# Caenorhabditis elegans CELE_H42K12.3 – Apple domain-containing protein

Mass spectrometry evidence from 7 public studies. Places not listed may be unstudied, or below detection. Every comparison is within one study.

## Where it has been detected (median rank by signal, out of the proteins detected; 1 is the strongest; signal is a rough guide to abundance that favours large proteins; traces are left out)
* larva  rank 1200 of 3300 (1 study)
* whole animal  rank 2200 of 4300 (1 study)
* whole organism  rank 3000 of 5300 (1 study)
* young adult  rank 3700 of 5400 (1 study)

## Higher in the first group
* L3 larvae (exiting dauer) vs dauer larvae [whole daf-2(e1370) mutant Caenorhabditis elegans larvae]: 60-fold (n=3)
* ufd-3 mutant vs wild type [whole Caenorhabditis elegans worms]: 2.3-fold (n=3)
* added Sip1 vs no added chaperone [soluble fraction of lysate from non-synchronized hsp-17 deletion Caenorhabditis elegans heated at 37 °C]: 1.7-fold (n=4)
* metformin (100 mM) vs untreated, in wild-type worms [whole wild-type Caenorhabditis elegans worms grown on E. coli]: 1.9-fold (n=3)

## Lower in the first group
* cisplatin (300 ug/ml, 6 h) vs untreated [1-day-old adult Caenorhabditis elegans wild-type worms]: 3.5-fold (n=4)